Rattus norvegicus Adam22 (ADAM metallopeptidase domain 22)

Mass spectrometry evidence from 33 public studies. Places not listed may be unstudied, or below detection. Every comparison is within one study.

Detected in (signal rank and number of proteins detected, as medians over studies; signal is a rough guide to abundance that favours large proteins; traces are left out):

- frontal cortex — #320 of 5800 (2 studies, 290 to 360)
- medial prefrontal cortex — #540 of 4500 (1 study)
- neocortex — #600 of 3300 (1 study)
- nucleus accumbens — #910 of 5900 (2 studies, 900 to 930)
- medial amygdala — #820 of 4500 (1 study)
- spinal dorsal horn — #550 of 1700 (1 study)
- brain — #850 of 3300 (5 studies, 240 to 1400)
- cerebral cortex — #950 of 3900 (1 study)
- hippocampus — #1100 of 4200 (10 studies, middle half 950 to 1200)
- spinal cord — #1400 of 6700 (2 studies, 770 to 2100)
- trigeminal ganglion — #1900 of 4800 (1 study)
- neurointermediate lobe of pituitary — #2500 of 7400 (2 studies, 2100 to 2800)
- cerebellum molecular layer — #3100 of 5100 (1 study)
- INS-1E cells — #4900 of 10000 (1 study)

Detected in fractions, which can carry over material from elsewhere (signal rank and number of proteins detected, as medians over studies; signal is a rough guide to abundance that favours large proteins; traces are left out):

- frontal cortex, synaptosomes — #240 of 6700 (1 study)
- cortical neurons, cell surface — #140 of 830 (1 study)
- hippocampus, synaptoneurosomes — #390 of 3800 (1 study)
- hippocampus, synaptosomes — #490 of 2100 (1 study)
- striatum, membranes — #530 of 2400 (1 study)

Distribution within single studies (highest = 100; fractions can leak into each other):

- fractions of INS-1E cells: membranes 100, nucleus 85, whole 53, cytoplasm 15

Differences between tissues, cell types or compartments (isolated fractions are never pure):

- synaptic vesicle fraction vs synaptosome fraction — Rattus norvegicus brain — 4.2-fold lower (n=3)
- brain vs liver — Rattus norvegicus — quantified only in brain (n=3)
- cytoplasm vs total lysate — Rattus norvegicus INS-1E cells — 4.3-fold lower (n=3)
- membrane fraction vs total lysate — Rattus norvegicus INS-1E cells — 1.5-fold higher (n=3)
- nucleus vs total lysate — Rattus norvegicus INS-1E cells — 1.5-fold higher (n=3)